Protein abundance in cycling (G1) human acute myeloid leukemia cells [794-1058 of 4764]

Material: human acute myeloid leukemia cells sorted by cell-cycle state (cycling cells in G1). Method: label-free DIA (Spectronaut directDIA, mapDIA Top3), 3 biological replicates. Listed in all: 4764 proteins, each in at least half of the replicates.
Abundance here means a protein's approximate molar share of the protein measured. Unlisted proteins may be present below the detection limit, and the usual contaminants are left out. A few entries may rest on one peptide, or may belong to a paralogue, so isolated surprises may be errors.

WAS (Actin nucleation-promoting factor WAS): 210 ppm; PPP2R1A (Serine/threonine-protein phosphatase 2A 65 kDa regulatory subunit A alpha isoform): 210 ppm; FASN (Fatty acid synthase): 210 ppm; RCSD1 (CapZ-interacting protein): 210 ppm; ABCF1 (ATP-binding cassette sub-family F member 1): 210 ppm; CBX5 (Chromobox protein homolog 5): 210 ppm; IFI16 (Gamma-interferon-inducible protein 16): 210 ppm; MYO1G (Unconventional myosin-Ig): 210 ppm; BLMH (Bleomycin hydrolase): 210 ppm; SRSF10 (Serine/arginine-rich splicing factor 10): 210 ppm; PCMT1 (Protein-L-isoaspartate(D-aspartate) O-methyltransferase): 210 ppm; NANS (N-acetylneuraminate-9-phosphate synthase): 210 ppm; CTBP1 (C-terminal-binding protein 1): 210 ppm; TIMM13 (Mitochondrial import inner membrane translocase subunit Tim13): 210 ppm; ALDH6A1 (Methylmalonate-semialdehyde/malonate-semialdehyde dehydrogenase [acylating], mitochondrial): 210 ppm; HNRNPH3 (Heterogeneous nuclear ribonucleoprotein H3): 210 ppm; PFDN2 (Prefoldin subunit 2): 210 ppm; PSMD12 (26S proteasome non-ATPase regulatory subunit 12): 210 ppm; ACOT7 (Cytosolic acyl coenzyme A thioester hydrolase): 210 ppm; CSK (Tyrosine-protein kinase CSK): 210 ppm; EDF1 (Endothelial differentiation-related factor 1): 210 ppm; ARPC2 (Actin-related protein 2/3 complex subunit 2): 210 ppm; PSMF1 (Proteasome inhibitor PI31 subunit): 210 ppm; CYB5B (Cytochrome b5 type B): 210 ppm.
EIF2S3 (Eukaryotic translation initiation factor 2 subunit 3): 210 ppm; MTA2 (Metastasis-associated protein MTA2): 200 ppm; MAP1A (Microtubule-associated protein 1A): 200 ppm; SMARCE1 (SWI/SNF-related matrix-associated actin-dependent regulator of chromatin subfamily E member 1): 200 ppm; MSH2 (DNA mismatch repair protein Msh2): 200 ppm; ATP5MK (ATP synthase F(0) complex subunit k, mitochondrial): 200 ppm; SEPTIN1 (Septin-1): 200 ppm; XPNPEP1 (Xaa-Pro aminopeptidase 1): 200 ppm; UFM1 (Ubiquitin-fold modifier 1): 200 ppm; FBL (rRNA 2'-O-methyltransferase fibrillarin): 200 ppm; COLGALT1 (Procollagen galactosyltransferase 1): 200 ppm; LMAN1 (Protein ERGIC-53): 200 ppm; ACAT2 (Acetyl-CoA acetyltransferase, cytosolic): 200 ppm; ALDH18A1 (Delta-1-pyrroline-5-carboxylate synthase): 200 ppm; TMED9 (Transmembrane emp24 domain-containing protein 9): 200 ppm; OXCT1 (Succinyl-CoA:3-ketoacid coenzyme A transferase 1, mitochondrial): 200 ppm; RECQL (ATP-dependent DNA helicase Q1): 200 ppm; RARS1 (Arginine--tRNA ligase, cytoplasmic): 200 ppm; CDC5L (Cell division cycle 5-like protein): 200 ppm; RPL39/RPL39P5 (Large ribosomal subunit protein eL39): 200 ppm; MRE11 (Double-strand break repair protein MRE11): 200 ppm; AFG3L2 (Mitochondrial inner membrane m-AAA protease component AFG3L2): 200 ppm; QPRT (Nicotinate-nucleotide pyrophosphorylase [carboxylating]): 200 ppm; ATP1B3 (Sodium/potassium-transporting ATPase subunit beta-3): 200 ppm.
PPA1 (Inorganic pyrophosphatase): 200 ppm; ACOT1 (Acyl-coenzyme A thioesterase 1): 200 ppm; ABHD10 (Palmitoyl-protein thioesterase ABHD10, mitochondrial): 200 ppm; EIF5 (Eukaryotic translation initiation factor 5): 200 ppm; RPL9 (Large ribosomal subunit protein uL6): 200 ppm; ARF6 (ADP-ribosylation factor 6): 200 ppm; SAP18 (Histone deacetylase complex subunit SAP18): 200 ppm; ITGB2 (Integrin beta-2): 200 ppm; PREP (Prolyl endopeptidase): 200 ppm; AIP (AH receptor-interacting protein): 200 ppm; LSM3 (U6 snRNA-associated Sm-like protein LSm3): 200 ppm; ACADM (Medium-chain specific acyl-CoA dehydrogenase, mitochondrial): 200 ppm; MCCC2 (Methylcrotonoyl-CoA carboxylase beta chain, mitochondrial): 200 ppm; LSM8 (U6 snRNA-associated Sm-like protein LSm8): 200 ppm; PGM1 (Phosphoglucomutase-1): 200 ppm; SDHA (Succinate dehydrogenase [ubiquinone] flavoprotein subunit, mitochondrial): 200 ppm; MAT2B (Methionine adenosyltransferase 2 subunit beta): 200 ppm; RAVER1 (Ribonucleoprotein PTB-binding 1): 200 ppm; RAB8A (Ras-related protein Rab-8A): 200 ppm; GGCT (Gamma-glutamylcyclotransferase): 200 ppm; SLC25A11 (Mitochondrial 2-oxoglutarate/malate carrier protein): 200 ppm; PRPS2 (Ribose-phosphate pyrophosphokinase 2): 200 ppm; NOP10 (H/ACA ribonucleoprotein complex subunit 3): 200 ppm; TOMM22 (Mitochondrial import receptor subunit TOM22 homolog): 200 ppm.
RNASEH2A (Ribonuclease H2 subunit A): 200 ppm; MPO (Myeloperoxidase): 200 ppm; F11R (Junctional adhesion molecule A): 200 ppm; IPO7 (Importin-7): 200 ppm; CZIB (CXXC motif containing zinc binding protein): 200 ppm; MAPRE1 (Microtubule-associated protein RP/EB family member 1): 200 ppm; EIF4G1 (Eukaryotic translation initiation factor 4 gamma 1): 200 ppm; MSH6 (DNA mismatch repair protein Msh6): 200 ppm; WARS1 (Tryptophan--tRNA ligase, cytoplasmic): 200 ppm; APBB1IP (Amyloid beta A4 precursor protein-binding family B member 1-interacting protein): 200 ppm; IL16 (Pro-interleukin-16): 200 ppm; HK1 (Hexokinase-1): 200 ppm; MAPK1 (Mitogen-activated protein kinase 1): 200 ppm; UBLCP1 (Ubiquitin-like domain-containing CTD phosphatase 1): 200 ppm; NEDD8 (Ubiquitin-like protein NEDD8): 200 ppm; COPG2 (Coatomer subunit gamma-2): 200 ppm; NUCB2 (Nucleobindin-2): 200 ppm; ISYNA1 (Inositol-3-phosphate synthase 1): 200 ppm; HSD17B12 (Very-long-chain 3-oxoacyl-CoA reductase): 190 ppm; DBNL (Drebrin-like protein): 190 ppm; NPC2 (NPC intracellular cholesterol transporter 2): 190 ppm; FLII (Protein flightless-1 homolog): 190 ppm; PSMC1 (26S proteasome regulatory subunit 4): 190 ppm; DDX23 (Probable ATP-dependent RNA helicase DDX23): 190 ppm.
RNPEP (Aminopeptidase B): 190 ppm; ERLIN1 (Erlin-1): 190 ppm; FKBP5 (Peptidyl-prolyl cis-trans isomerase FKBP5): 190 ppm; HLA-DRB1 (HLA class II histocompatibility antigen, DRB1 beta chain): 190 ppm; RBM25 (RNA-binding protein 25): 190 ppm; PLPBP (Pyridoxal phosphate homeostasis protein): 190 ppm; TCERG1 (Transcription elongation regulator 1): 190 ppm; GCN1 (Stalled ribosome sensor GCN1): 190 ppm; PAFAH1B2 (Platelet-activating factor acetylhydrolase IB subunit alpha2): 190 ppm; CRYZ (Quinone oxidoreductase): 190 ppm; ATP6V1F (V-type proton ATPase subunit F): 190 ppm; VPS4B (Vacuolar protein sorting-associated protein 4B): 190 ppm; PPP1R7 (Protein phosphatase 1 regulatory subunit 7): 190 ppm; COPA (Coatomer subunit alpha): 190 ppm; EPB41L2 (Band 4.1-like protein 2): 190 ppm; NSF (Vesicle-fusing ATPase): 190 ppm; WIPF1 (WAS/WASL-interacting protein family member 1): 190 ppm; RPS29 (Small ribosomal subunit protein uS14): 190 ppm; ARRB1 (Beta-arrestin-1): 190 ppm; SUPT16H (FACT complex subunit SPT16): 190 ppm; GLB1 (Beta-galactosidase): 190 ppm; SPCS2 (Signal peptidase complex subunit 2): 190 ppm; DPP3 (Dipeptidyl peptidase 3): 190 ppm; SATB1 (DNA-binding protein SATB1): 190 ppm.
GSTO1 (Glutathione S-transferase omega-1): 190 ppm; NAGK (N-acetyl-D-glucosamine kinase): 190 ppm; COX6B1 (Cytochrome c oxidase subunit 6B1): 190 ppm; PMM2 (Phosphomannomutase 2): 190 ppm; RAB6A (Ras-related protein Rab-6A): 190 ppm; MSI2 (RNA-binding protein Musashi homolog 2): 190 ppm; GYG1 (Glycogenin-1): 190 ppm; UQCRB (Cytochrome b-c1 complex subunit 7): 190 ppm; TPP2 (Tripeptidyl-peptidase 2): 190 ppm; SNX3 (Sorting nexin-3): 190 ppm; PTK2B (Protein-tyrosine kinase 2-beta): 190 ppm; PRPF40A (Pre-mRNA-processing factor 40 homolog A): 190 ppm; MAGT1 (Dolichyl-diphosphooligosaccharide--protein glycosyltransferase subunit MAGT1): 190 ppm; PDCD6IP (Programmed cell death 6-interacting protein): 180 ppm; SYNE1 (Nesprin-1): 180 ppm; AIMP2 (Aminoacyl tRNA synthase complex-interacting multifunctional protein 2): 180 ppm; SF3B1 (Splicing factor 3B subunit 1): 180 ppm; DRG1 (Developmentally-regulated GTP-binding protein 1): 180 ppm; TXNDC17 (Thioredoxin domain-containing protein 17): 180 ppm; DOCK2 (Dedicator of cytokinesis protein 2): 180 ppm; LMAN2 (Vesicular integral-membrane protein VIP36): 180 ppm; VAPA (Vesicle-associated membrane protein-associated protein A): 180 ppm; AZU1 (Azurocidin): 180 ppm; NDUFA8 (NADH dehydrogenase [ubiquinone] 1 alpha subcomplex subunit 8): 180 ppm.
DCTN2 (Dynactin subunit 2): 180 ppm; UQCRQ (Cytochrome b-c1 complex subunit 8): 180 ppm; LRRC59 (Leucine-rich repeat-containing protein 59): 180 ppm; RHOG (Rho-related GTP-binding protein RhoG): 180 ppm; PRPF31 (U4/U6 small nuclear ribonucleoprotein Prp31): 180 ppm; FIP1L1 (Pre-mRNA 3'-end-processing factor FIP1): 180 ppm; SERPINB8 (Serpin B8): 180 ppm; SF3A2 (Splicing factor 3A subunit 2): 180 ppm; ACO2 (Aconitate hydratase, mitochondrial): 180 ppm; PAXX (Protein PAXX): 180 ppm; SNRPF (Small nuclear ribonucleoprotein F): 180 ppm; ACAA2 (3-ketoacyl-CoA thiolase, mitochondrial): 180 ppm; GOT1 (Aspartate aminotransferase, cytoplasmic): 180 ppm; UBQLN4 (Ubiquilin-4): 180 ppm; SNRPGP15/SNRPG (Putative small nuclear ribonucleoprotein G-like protein 15): 180 ppm; ARHGEF6 (Rho guanine nucleotide exchange factor 6): 180 ppm; SUGT1 (Protein SGT1 homolog): 180 ppm; ESYT2 (Extended synaptotagmin-2): 180 ppm; SMARCC2 (SWI/SNF complex subunit SMARCC2): 180 ppm; XPO1 (Exportin-1): 180 ppm; HIBCH (3-hydroxyisobutyryl-CoA hydrolase, mitochondrial): 180 ppm; HDAC2 (Histone deacetylase 2): 180 ppm; LAMTOR1 (Ragulator complex protein LAMTOR1): 180 ppm; GNS (N-acetylglucosamine-6-sulfatase): 180 ppm.
MACROD1 (ADP-ribose glycohydrolase MACROD1): 180 ppm; ADRM1 (Proteasomal ubiquitin receptor ADRM1): 180 ppm; COQ6 (Ubiquinone biosynthesis monooxygenase COQ6, mitochondrial): 180 ppm; RPRD1B (Regulation of nuclear pre-mRNA domain-containing protein 1B): 180 ppm; XRCC1 (DNA repair protein XRCC1): 180 ppm; LRRC47 (Leucine-rich repeat-containing protein 47): 180 ppm; NAXE (NAD(P)H-hydrate epimerase): 180 ppm; NDUFS1 (NADH-ubiquinone oxidoreductase 75 kDa subunit, mitochondrial): 180 ppm; DNM2 (Dynamin-2): 180 ppm; WASF2 (Actin-binding protein WASF2): 180 ppm; TMED2 (Transmembrane emp24 domain-containing protein 2): 180 ppm; PNN (Pinin): 180 ppm; NTPCR (Cancer-related nucleoside-triphosphatase): 180 ppm; CLNS1A (Methylosome subunit pICln): 180 ppm; UNC13D (Protein unc-13 homolog D): 170 ppm; SH3KBP1 (SH3 domain-containing kinase-binding protein 1): 170 ppm; CELF2 (CUGBP Elav-like family member 2): 170 ppm; STOML2 (Stomatin-like protein 2, mitochondrial): 170 ppm; EIF3D (Eukaryotic translation initiation factor 3 subunit D): 170 ppm; LSM4 (U6 snRNA-associated Sm-like protein LSm4): 170 ppm; SEPTIN6 (Septin-6): 170 ppm; PSMD11 (26S proteasome non-ATPase regulatory subunit 11): 170 ppm; RFC4 (Replication factor C subunit 4): 170 ppm; NIPSNAP2 (Protein NipSnap homolog 2): 170 ppm.
GSPT1 (Eukaryotic peptide chain release factor GTP-binding subunit ERF3A): 170 ppm; KYAT3 (Kynurenine--oxoglutarate transaminase 3): 170 ppm; PRKAR1A (cAMP-dependent protein kinase type I-alpha regulatory subunit): 170 ppm; MESD (LRP chaperone MESD): 170 ppm; MYO18A (Unconventional myosin-XVIIIa): 170 ppm; FDPS (Farnesyl pyrophosphate synthase): 170 ppm; PPP1CB (Serine/threonine-protein phosphatase PP1-beta catalytic subunit): 170 ppm; RALB (Ras-related protein Ral-B): 170 ppm; ANXA4 (Annexin A4): 170 ppm; EIF3J (Eukaryotic translation initiation factor 3 subunit J): 170 ppm; PRPSAP2 (Phosphoribosyl pyrophosphate synthase-associated protein 2): 170 ppm; ME2 (NAD-dependent malic enzyme, mitochondrial): 170 ppm; UROD (Uroporphyrinogen decarboxylase): 170 ppm; NEK9 (Serine/threonine-protein kinase Nek9): 170 ppm; HEXA (Beta-hexosaminidase subunit alpha): 170 ppm; LPCAT2 (Lysophosphatidylcholine acyltransferase 2): 170 ppm; STAT5A (Signal transducer and activator of transcription 5A): 170 ppm; PSMB10 (Proteasome subunit beta type-10): 170 ppm; SDSL (Serine dehydratase-like): 170 ppm; JPT2 (Jupiter microtubule associated homolog 2): 170 ppm; PAFAH1B1 (Platelet-activating factor acetylhydrolase IB subunit beta): 170 ppm; GPD2 (Glycerol-3-phosphate dehydrogenase, mitochondrial): 170 ppm; DTYMK (Thymidylate kinase): 170 ppm; TFG (Protein TFG): 170 ppm.
PGAM5 (Serine/threonine-protein phosphatase PGAM5, mitochondrial): 170 ppm; NDUFS5 (NADH dehydrogenase [ubiquinone] iron-sulfur protein 5): 170 ppm; TMA7 (Translation machinery-associated protein 7): 170 ppm; TECR (Very-long-chain enoyl-CoA reductase): 170 ppm; MYDGF (Myeloid-derived growth factor): 170 ppm; UBE2D2 (Ubiquitin-conjugating enzyme E2 D2): 170 ppm; SRSF11 (Serine/arginine-rich splicing factor 11): 170 ppm; SDHB (Succinate dehydrogenase [ubiquinone] iron-sulfur subunit, mitochondrial): 170 ppm; PGRMC2 (Membrane-associated progesterone receptor component 2): 170 ppm; EIF3K (Eukaryotic translation initiation factor 3 subunit K): 170 ppm; G3BP1 (Ras GTPase-activating protein-binding protein 1): 170 ppm; TCOF1 (Treacle protein): 170 ppm; GRK2 (Beta-adrenergic receptor kinase 1): 170 ppm; CORO1C (Coronin-1C): 170 ppm; TBL1XR1 (F-box-like/WD repeat-containing protein TBL1XR1): 170 ppm; TXNRD1 (Thioredoxin reductase 1, cytoplasmic): 170 ppm; PSMD2 (26S proteasome non-ATPase regulatory subunit 2): 170 ppm; CTPS1 (CTP synthase 1): 170 ppm; SRPRB (Signal recognition particle receptor subunit beta): 170 ppm; DDX46 (Probable ATP-dependent RNA helicase DDX46): 160 ppm; ADA (Adenosine deaminase): 160 ppm; SUCLG2 (Succinate--CoA ligase [GDP-forming] subunit beta, mitochondrial): 160 ppm; SYK (Tyrosine-protein kinase SYK): 160 ppm; CORO7 (Coronin-7): 160 ppm.
ZNF207 (BUB3-interacting and GLEBS motif-containing protein ZNF207): 160 ppm; NAPRT (Nicotinate phosphoribosyltransferase): 160 ppm; RNASET2 (Ribonuclease T2): 160 ppm; IGF2BP2 (Insulin-like growth factor 2 mRNA-binding protein 2): 160 ppm; VTA1 (Vacuolar protein sorting-associated protein VTA1 homolog): 160 ppm; TST (Thiosulfate sulfurtransferase): 160 ppm; PSMA1 (Proteasome subunit alpha type-1): 160 ppm; ISOC1 (Isochorismatase domain-containing protein 1): 160 ppm; ACTR2 (Actin-related protein 2): 160 ppm; FDFT1 (Squalene synthase): 160 ppm; IDH3A (Isocitrate dehydrogenase [NAD] subunit alpha, mitochondrial): 160 ppm; NDUFB9 (NADH dehydrogenase [ubiquinone] 1 beta subcomplex subunit 9): 160 ppm; RTRAF (RNA transcription, translation and transport factor protein): 160 ppm; PYM1 (Partner of Y14 and mago): 160 ppm; NDUFA10 (NADH dehydrogenase [ubiquinone] 1 alpha subcomplex subunit 10, mitochondrial): 160 ppm; RAB34 (Ras-related protein Rab-34): 160 ppm; EIF5B (Eukaryotic translation initiation factor 5B): 160 ppm; TBCB (Tubulin-folding cofactor B): 160 ppm; GMDS (GDP-mannose 4,6 dehydratase): 160 ppm; TMEM205 (Transmembrane protein 205): 160 ppm; CAPRIN1 (Caprin-1): 160 ppm; PACSIN2 (Protein kinase C and casein kinase substrate in neurons protein 2): 160 ppm; ATAD3A (ATPase family AAA domain-containing protein 3A): 160 ppm; DDX42 (ATP-dependent RNA helicase DDX42): 160 ppm.
RNASEH2B (Ribonuclease H2 subunit B): 160 ppm.